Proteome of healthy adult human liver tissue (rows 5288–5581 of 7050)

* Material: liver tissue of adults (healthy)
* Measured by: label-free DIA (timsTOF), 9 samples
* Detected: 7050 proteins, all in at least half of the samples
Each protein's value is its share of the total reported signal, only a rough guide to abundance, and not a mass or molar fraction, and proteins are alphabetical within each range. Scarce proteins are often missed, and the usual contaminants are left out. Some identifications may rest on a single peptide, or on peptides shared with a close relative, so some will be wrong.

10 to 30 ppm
gene	name
ADISSP	Adipose-secreted signaling protein
ADNP	Activity-dependent neuroprotector homeobox protein
ARHGAP12	Rho GTPase-activating protein 12
BAIAP2L1	BAR/IMD domain-containing adapter protein 2-like 1
CACTIN	Splicing factor Cactin
CHST13	Carbohydrate sulfotransferase 13
COG4	Conserved oligomeric Golgi complex subunit 4
DEGS1	Sphingolipid delta(4)-desaturase DES1
DGUOK	Deoxyguanosine kinase, mitochondrial
DPH1	2-(3-amino-3-carboxypropyl)histidine synthase subunit 1
EIF4E3	Eukaryotic translation initiation factor 4E type 3
F5	Coagulation factor V
FAM171A1	Protein FAM171A1
FBXO22	F-box only protein 22
FTSJ3	pre-rRNA 2'-O-ribose RNA methyltransferase FTSJ3
GP1BB	Platelet glycoprotein Ib beta chain
HNRNPLL	Heterogeneous nuclear ribonucleoprotein L-like
IFI16	Gamma-interferon-inducible protein 16
IFIT5	Interferon-induced protein with tetratricopeptide repeats 5
IGHV1-3	Immunoglobulin heavy variable 1-3
IGKV2-40/IGKV2D-40	Immunoglobulin kappa variable 2-40
IMPACT	Protein IMPACT
IQSEC1	IQ motif and SEC7 domain-containing protein 1
JPT1	Jupiter microtubule associated homolog 1
KIFBP	KIF-binding protein
LRRC14	Leucine-rich repeat-containing protein 14
MAN1C1	Mannosyl-oligosaccharide 1,2-alpha-mannosidase IC
MOCS1	Molybdenum cofactor biosynthesis protein 1
MRPL55	Large ribosomal subunit protein mL55
MTFR1	Mitochondrial fission regulator 1
MYORG	Myogenesis-regulating glycosidase
NCK2	Cytoplasmic protein NCK2
NHLRC1	E3 ubiquitin-protein ligase NHLRC1
NSMCE4A	Non-structural maintenance of chromosomes element 4 homolog A
PANX1	Pannexin-1
PDK1	[Pyruvate dehydrogenase (acetyl-transferring)] kinase isozyme 1, mitochondrial
PDPK1	3-phosphoinositide-dependent protein kinase 1
PIEZO1	Piezo-type mechanosensitive ion channel component 1
PMM1	Phosphomannomutase 1
POLR2G	DNA-directed RNA polymerase II subunit RPB7
POLR2L	DNA-directed RNA polymerases I, II, and III subunit RPABC5
PPP1R16A	Protein phosphatase 1 regulatory subunit 16A
PPP1R21	Protein phosphatase 1 regulatory subunit 21
RAB22A	Ras-related protein Rab-22A
RBBP6	E3 ubiquitin-protein ligase RBBP6
RIPK2	Receptor-interacting serine/threonine-protein kinase 2
ROMO1	Reactive oxygen species modulator 1
RPIA	Ribose-5-phosphate isomerase
SVIP	Small VCP/p97-interacting protein
THBS4	Thrombospondin-4
THNSL2	Threonine synthase-like 2
TMA16	Translation machinery-associated protein 16
TRNT1	CCA tRNA nucleotidyltransferase 1, mitochondrial
TTC17	Tetratricopeptide repeat protein 17
UBA2	SUMO-activating enzyme subunit 2
UBR2	E3 ubiquitin-protein ligase UBR2
VPS39	Vam6/Vps39-like protein
ZCCHC8	Zinc finger CCHC domain-containing protein 8
ZHX2	Zinc fingers and homeoboxes protein 2

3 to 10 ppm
gene_name	protein_name
AACS	Acetoacetyl-CoA synthetase
ABCG2	Broad substrate specificity ATP-binding cassette transporter ABCG2
ABITRAM	Protein Abitram
ADAM17	Disintegrin and metalloproteinase domain-containing protein 17
ADIPOR2	Adiponectin receptor protein 2
AFG1L	AFG1-like ATPase
AGR2	Anterior gradient protein 2 homolog
AKAP7	A-kinase anchor protein 7 isoform gamma
AKAP8	A-kinase anchor protein 8
AMFR	E3 ubiquitin-protein ligase AMFR
AP3M1	AP-3 complex subunit mu-1
APIP	Methylthioribulose-1-phosphate dehydratase
APP	Amyloid-beta precursor protein
AQP9	Aquaporin-9
ARHGAP26	Rho GTPase-activating protein 26
ARHGAP27	Rho GTPase-activating protein 27
ARHGAP30	Rho GTPase-activating protein 30
ARID1B	AT-rich interactive domain-containing protein 1B
ASH1L	Histone-lysine N-methyltransferase ASH1L
ATM	Serine-protein kinase ATM
ATXN2	Ataxin 2
B3GAT3	Galactosylgalactosylxylosylprotein 3-beta-glucuronosyltransferase 3
B3GNT2	N-acetyllactosaminide beta-1,3-N-acetylglucosaminyltransferase 2
BIRC6	Dual E2 ubiquitin-conjugating enzyme/E3 ubiquitin-protein ligase BIRC6
BLOC1S6	Biogenesis of lysosome-related organelles complex 1 subunit 6
C12orf57	Protein C10
C2orf69	Mitochondrial protein C2orf69
C4BPB	C4b-binding protein beta chain
CAMSAP3	Calmodulin-regulated spectrin-associated protein 3
CD33	Myeloid cell surface antigen CD33
CDC42BPA	Serine/threonine-protein kinase MRCK alpha
CFHR4	Complement factor H-related protein 4
CFHR5	Complement factor H-related protein 5
CHL1	Neural cell adhesion molecule L1-like protein
CHURC1-FNTB	Protein farnesyltransferase subunit beta
CLIP2	CAP-Gly domain-containing linker protein 2
CMTR1	Cap-specific mRNA (nucleoside-2'-O-)-methyltransferase 1
CNK3/IPCEF1	CNK3/IPCEF1 fusion protein
CNOT9	CCR4-NOT transcription complex subunit 9
COG6	Conserved oligomeric Golgi complex subunit 6
COQ10B	Coenzyme Q-binding protein COQ10 homolog B, mitochondrial
CPA3	Mast cell carboxypeptidase A
CREB3L3	Cyclic AMP-responsive element-binding protein 3-like protein 3
CRTC2	CREB-regulated transcription coactivator 2
CSF1R	Macrophage colony-stimulating factor 1 receptor
CYP2A13	Cytochrome P450 2A13
CYP4F22	Ultra-long-chain fatty acid omega-hydroxylase
DDX49	Probable ATP-dependent RNA helicase DDX49
DDX54	ATP-dependent RNA helicase DDX54
DHX33	RNA helicase
DHX8	ATP-dependent RNA helicase DHX8
DIP2A	Disco-interacting protein 2 homolog A
DNAJC5	DnaJ homolog subfamily C member 5
DNAJC9	DnaJ homolog subfamily C member 9
DNASE1L3	Deoxyribonuclease gamma
DNTTIP2	Deoxynucleotidyltransferase terminal-interacting protein 2
ELN	Elastin
ELP2	Elongator complex protein 2
EOGT	EGF domain-specific O-linked N-acetylglucosamine transferase
EPHB4	Ephrin type-B receptor 4
EXD2	Exonuclease 3'-5' domain-containing protein 2
EXOC6	Exocyst complex component 6
EXOSC4	Exosome complex component RRP41
FADS1	Acyl-CoA (8-3)-desaturase
FILIP1L	Filamin A-interacting protein 1-like
FSTL1	Follistatin-related protein 1
GAS6	Growth arrest-specific protein 6
GATAD2A	Transcriptional repressor p66-alpha
GATAD2B	Transcriptional repressor p66-beta
GBA2	Non-lysosomal glucosylceramidase
GBP2	Guanylate-binding protein 2
GBP4	Guanylate-binding protein 4
GEMIN4	Gem-associated protein 4
GGPS1	Geranylgeranyl pyrophosphate synthase
GLCE	D-glucuronyl C5-epimerase
GLMP	Glycosylated lysosomal membrane protein
GMPR	GMP reductase 1
GNAT1	Guanine nucleotide-binding protein G(t) subunit alpha-1
GOLGA5	Golgin subfamily A member 5
GOLM1	Golgi membrane protein 1
GP5	Platelet glycoprotein V
GRAP2	GRB2-related adapter protein 2
HAT1	Histone acetyltransferase type B catalytic subunit
HECTD1	E3 ubiquitin-protein ligase HECTD1
HGFAC	Hepatocyte growth factor activator serine protease
HOMER3	Homer protein homolog 3
HTT	Huntingtin
HYCC1	Hyccin
IFIT1	Antiviral innate immune response effector IFIT1
IGHV3-15	Immunoglobulin heavy variable 3-15
IGLV6-57	Immunoglobulin lambda variable 6-57
INTS13	Integrator complex subunit 13
ITFG1	T-cell immunomodulatory protein
JAM3	Junctional adhesion molecule C
JMJD6	Bifunctional arginine demethylase and lysyl-hydroxylase JMJD6
KIAA0319L	Dyslexia-associated protein KIAA0319-like protein
KIF13A	Kinesin-like protein KIF13A
KIF16B	Kinesin-like protein KIF16B
KIF19	Kinesin-like protein KIF19
LAMC3	Laminin subunit gamma-3
LPIN3	Phosphatidate phosphatase LPIN3
LYRM9	LYR motif-containing protein 9
MAD2L1	Mitotic spindle assembly checkpoint protein MAD2A
MAK16	Protein MAK16 homolog
MAN1A2	Mannosyl-oligosaccharide 1,2-alpha-mannosidase IB
MAP3K7	Mitogen-activated protein kinase kinase kinase 7
MCM2	DNA replication licensing factor MCM2
MEAK7	MTOR-associated protein MEAK7
MED19	Mediator of RNA polymerase II transcription subunit 19
MED23	Mediator of RNA polymerase II transcription subunit 23
MICALL2	MICAL-like protein 2
MLST8	Target of rapamycin complex subunit LST8
MOB4	MOB-like protein phocein
MRPS10	Small ribosomal subunit protein uS10m
MRPS17	Small ribosomal subunit protein uS17m
MRPS35	Small ribosomal subunit protein mS35
MTA1	Metastasis-associated protein MTA1
MTIF3	Translation initiation factor IF-3, mitochondrial
MTMR1	Phosphatidylinositol-3-phosphate phosphatase MTMR1
MTMR14	Phosphatidylinositol-3,5-bisphosphate 3-phosphatase MTMR14
MTR	Methionine synthase
MYOT	Myotilin
NAA25	N-alpha-acetyltransferase 25, NatB auxiliary subunit
NCKAP1L	Nck-associated protein 1-like
NECTIN1	Nectin-1
NEDD4	E3 ubiquitin-protein ligase NEDD4
NFATC2IP	NFATC2-interacting protein
NFKBIB	NF-kappa-B inhibitor beta
NFXL1	NF-X1-type zinc finger protein NFXL1
NGFR	Tumor necrosis factor receptor superfamily member 16
NIBAN1	Protein Niban 1
NISCH	Nischarin
NLRC4	NLR family CARD domain-containing protein 4
NME6	Nucleoside diphosphate kinase 6
NOC3L	Nucleolar complex protein 3 homolog
NOMO1	BOS complex subunit NOMO1
NOP9	Nucleolar protein 9
NR2C2	Nuclear receptor subfamily 2 group C member 2
NRBP2	Nuclear receptor-binding protein 2
NSMCE3	Non-structural maintenance of chromosomes element 3 homolog
NUDT12	NAD-capped RNA hydrolase NUDT12
NUP153	Nuclear pore complex protein Nup153
NUP160	Nuclear pore complex protein Nup160
NUP188	Nucleoporin NUP188
OGFOD1	Prolyl 3-hydroxylase OGFOD1
OGFOD3	2-oxoglutarate and iron-dependent oxygenase domain-containing protein 3
OSBPL6	Oxysterol-binding protein-related protein 6
P4HTM	Transmembrane prolyl 4-hydroxylase
PADI4	Protein-arginine deiminase type-4
PANK1	Pantothenate kinase 1
PCM1	Pericentriolar material 1 protein
PDE4DIP	Myomegalin
PEX26	Peroxisome assembly protein 26
PHAX	Phosphorylated adapter RNA export protein
PLD1	Phospholipase D1
PLEKHF1	Pleckstrin homology domain-containing family F member 1
PLIN1	Perilipin-1
PNPLA8	Calcium-independent phospholipase A2-gamma
POLR1G	DNA-directed RNA polymerase I subunit RPA34
POU2F1	POU domain, class 2, transcription factor 1
PPM1H	Protein phosphatase 1H
PPP1R10	Serine/threonine-protein phosphatase 1 regulatory subunit 10
PRKCD	Protein kinase C delta type
PRXL2B	Prostamide/prostaglandin F synthase
PSEN1	Presenilin-1
PTEN	Phosphatidylinositol 3,4,5-trisphosphate 3-phosphatase and dual-specificity protein phosphatase PTEN
PUM3	Pumilio homolog 3
PUS10	tRNA pseudouridine synthase Pus10
QSOX1	Sulfhydryl oxidase 1
RAB43	Ras-related protein Rab-43
RABGAP1	Rab GTPase-activating protein 1
RALGAPB	Ral GTPase-activating protein subunit beta
RBM26	RNA-binding protein 26
RBM27	RNA-binding protein 27
RFX1	MHC class II regulatory factor RFX1
RIOK2	Serine/threonine-protein kinase RIO2
RIPOR1	Rho family-interacting cell polarization regulator 1
RNF2	E3 ubiquitin-protein ligase RING2
RPS6KA4	Ribosomal protein S6 kinase alpha-4
SAMD4B	Protein Smaug homolog 2
SDAD1	Protein SDA1 homolog
SEMA4G	Semaphorin-4G
SH3BP1	SH3 domain-binding protein 1
SH3D19	SH3 domain-containing protein 19
SHROOM2	Protein Shroom2
SLC30A6	Zinc transporter 6
SLC30A9	Proton-coupled zinc antiporter SLC30A9, mitochondrial
SLC7A2	Cationic amino acid transporter 2
SLC9A9	Sodium/hydrogen exchanger 9
SLFNL1	Schlafen-like protein 1
SLMAP	Sarcolemmal membrane-associated protein
SMAD1/SMAD5	Mothers against decapentaplegic homolog 1
SMOC1	SPARC-related modular calcium-binding protein 1
SMTN	Smoothelin
SNX11	Sorting nexin-11
SNX24	Sorting nexin-24
SP3	Transcription factor Sp3
SPATS2L	SPATS2-like protein
SRGAP2	SLIT-ROBO Rho GTPase-activating protein 2
STAU2	Double-stranded RNA-binding protein Staufen homolog 2
SUPT4H1	Transcription elongation factor SPT4
SUPT6H	Transcription elongation factor SPT6
SYNJ2BP-COX16	Cytochrome c oxidase assembly protein COX16 homolog, mitochondrial
TBC1D22A	TBC1 domain family member 22A
TBC1D23	TBC1 domain family member 23
TBC1D8B	TBC1 domain family member 8B
TBCK	TBC domain-containing protein kinase-like protein
TBL1XR1	F-box-like/WD repeat-containing protein TBL1XR1
TFB1M	Dimethyladenosine transferase 1, mitochondrial
TFIP11	Tuftelin-interacting protein 11
THEMIS2	Protein THEMIS2
THUMPD3	tRNA (guanine(6)-N(2))-methyltransferase THUMP3
TMEM161A	Transmembrane protein 161A
TMEM209	Transmembrane protein 209
TMEM263	Transmembrane protein 263
TMPRSS6	Transmembrane protease serine 6
TRAPPC1	Trafficking protein particle complex subunit 1
TRAPPC10	Trafficking protein particle complex subunit 10
TSR1	Pre-rRNA-processing protein TSR1 homolog
TUBE1	Tubulin epsilon chain
TUBGCP2	Gamma-tubulin complex component 2
UFSP1	Ufm1-specific protease 1
VAMP4	Vesicle-associated membrane protein 4
VTI1A	Vesicle transport through interaction with t-SNAREs homolog 1A
WAC	WW domain-containing adapter protein with coiled-coil
WAS	Actin nucleation-promoting factor WAS
WDR3	WD repeat-containing protein 3
WDR75	WD repeat-containing protein 75
WDR82	WD repeat-containing protein 82
WWOX	WW domain-containing oxidoreductase
YES1	Tyrosine-protein kinase Yes
ZC3H7A	Zinc finger CCCH domain-containing protein 7A
ZFYVE16	Zinc finger FYVE domain-containing protein 16
ZNF622	Cytoplasmic 60S subunit biogenesis factor ZNF622
ZSCAN18	Zinc finger and SCAN domain-containing protein 18